Pseudomonas putida ppgL – L-alpha-hydroxyglutaric acid gamma-lactonase [Q88LB4]

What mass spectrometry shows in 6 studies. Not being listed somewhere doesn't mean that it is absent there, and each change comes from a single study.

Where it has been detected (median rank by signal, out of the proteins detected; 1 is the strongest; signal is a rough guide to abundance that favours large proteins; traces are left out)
cultured cells	#1200 of 2400 (4 studies, 550 to 1800)

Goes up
Pseudomonas putida KT2440 CRISPRi strains engineered for isoprenol production; CRISPRi PP_0368+PP_0751+PP_0812+PP_0815 vs control strain: 2.2x (n=3)
Pseudomonas putida KT2440 CRISPRi strains engineered for isoprenol production; CRISPRi PP_0751+PP_0815+PP_4189 vs control strain: 2.5x (n=3)
Pseudomonas putida KT2440 CRISPRi strains engineered for isoprenol production; CRISPRi PP_0812+PP_0813+PP_0814 vs control strain: 2.3x (n=3)
Pseudomonas putida KT2440 CRISPRi strains engineered for isoprenol production; CRISPRi PP_0812+PP_0815+PP_4189 vs control strain: 2.3x (n=3)
Pseudomonas putida KT2440 CRISPRi strains engineered for isoprenol production; CRISPRi PP_0813+PP_0814+PP_0815 vs control strain: 3.6x (n=3)

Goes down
engineered Pseudomonas putida KT2440 strain grown in M9 minimal medium; L-malate added to D-alanine vs D-alanine alone: quantified only in alanine (n=3)
Pseudomonas putida KT2440 cells; 50 uM PQQ vs DMSO, start-phase culture: 1.5x (n=4)